## Mus musculus Nhej1 Non-homologous end-joining factor 1 [Q3KNJ2]

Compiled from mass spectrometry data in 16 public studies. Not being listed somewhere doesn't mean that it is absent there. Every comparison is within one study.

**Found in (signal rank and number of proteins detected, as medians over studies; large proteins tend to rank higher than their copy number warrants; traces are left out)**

  colon	#3900 of 6400 (2 studies, 2600 to 5100)
  microglia	#4300 of 7000 (1 study)
  E0771 cells	#4000 of 6000 (1 study)
  hippocampus	#4300 of 6800 (1 study)
  round spermatids	#4500 of 7000 (1 study)
  CD8+ T cells	#4500 of 6500 (1 study)
  spermatogonia	#4800 of 7300 (1 study)
  cortex	#4700 of 6700 (1 study)
  liver	#5600 of 8300 (2 studies, 5200 to 6000)
  hepatoma cells	#5700 of 8600 (1 study)
  glomeruli	#6700 of 9700 (1 study)

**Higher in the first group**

  Myc knockout vs control, in splenic follicular B cells from mice, sorted and activated in culture with anti-IgM and IL-4 for 24 h: 1.8x (n=3)
  MYCi361 vs untreated, both activated, in primary B cells from mouse lymph nodes: 3.7x (n=3)
  voluntary wheel running vs sedentary, female mice at ZT4, in biceps femoris muscle of young mice: 1.6x (n=3)
  zygotene vs leptotene spermatocytes, in sorted male germ cells from mouse testis: 1.7x (n=3)

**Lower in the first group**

  activated vs naive, in primary B cells from mouse lymph nodes: 16x (n=3)
  LPS and IL-4 (24 h) vs naive, in CD19+ B cells sorted from lymph nodes of adult C57BL/6 mice: 16x (n=3)
  TLR9 ligand added vs none, in wild-type B cells stimulated with anti-IgM and anti-CD40, in splenic CD23+ B cells from mice, purified and stimulated in vitro: 1.6x (n=4)
  TLR9 ligand added vs none, in Rock1 knockout B cells stimulated with anti-IgM and anti-CD40, in splenic CD23+ B cells from mice, purified and stimulated in vitro: 1.6x (n=4)
  anti-CD40 + IL-4 (40 h) vs naive, in B cells purified from lymph nodes of adult C57BL/6 mice: 2.4x (n=3)
  anti-IgM (40 h) vs naive, in B cells purified from lymph nodes of adult C57BL/6 mice: 5x (n=3)
  anti-IgM + anti-CD40 (40 h) vs naive, in B cells purified from lymph nodes of adult C57BL/6 mice: 10x (n=3)
  anti-IgM + anti-CD40 + IL-4 (40 h) vs naive, in B cells purified from lymph nodes of adult C57BL/6 mice: 8x (n=3)
  anti-IgM + IL-4 (40 h) vs naive, in B cells purified from lymph nodes of adult C57BL/6 mice: 3.2x (n=3)
  CD3/CD28 stimulation for 48 h vs not stimulated, Foxk1 knockout, in CD8+ T cells from wild-type mice: 3.8x (n=4)
  postnatal day 5 vs day 2, in oocytes isolated from mouse ovaries: 3.9x (n=6)